Mus musculus Flywch2 (FLYWCH family member 2)

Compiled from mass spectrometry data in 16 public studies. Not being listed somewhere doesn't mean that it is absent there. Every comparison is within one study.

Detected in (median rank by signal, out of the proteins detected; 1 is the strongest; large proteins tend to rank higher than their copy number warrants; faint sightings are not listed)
- retina	#2600 of 5300 (4 studies, 2300 to 3000)
- round spermatids	#3100 of 5200 (1 study)
- pluripotent stem cells	#4400 of 7000 (1 study)
- cerebellum	#4200 of 6200 (2 studies, 3700 to 4800)
- hippocampus	#4500 of 6800 (1 study)
- embryo head	#4700 of 7400 (1 study)
- posterior presomitic mesoderm	#5300 of 7800 (1 study)

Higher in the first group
- mouse embryonic stem cells (E14TG2a) differentiated towards epiblast-like cells | 48 h of epiblast-like cell induction vs untreated | quantified only in 48 h (n=4)
- mouse embryonic stem cells (E14TG2a) differentiated towards epiblast-like cells | 72 h of epiblast-like cell induction vs untreated | quantified only in 72 h (n=4)

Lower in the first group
- brain of C57BL/6J mice | 4 weeks vs 1 week of age | 1.8× (n=9)
- primary cortical neurons cultured from E16.5 C57BL/6 mouse embryos | NMDA-induced chemical LTD vs untreated | 1.5× (n=4)
- Lin-negative leukemia stem cells sorted from spleens of leukemic mice | Slc6a6 (TauT) knockout vs wild type | 2.2× (n=5)
- primary hepatocytes isolated from liver of adult male C57BL/6NTac mice and 2D-cultured vs liver of adult male C57BL/6NTac mice | 24 h 2D culture of primary hepatocytes vs whole liver | quantified only in Liver (n=8)
- retina of Oat mutant mouse line | Oat knockout vs heterozygous | 1.6× (n=4)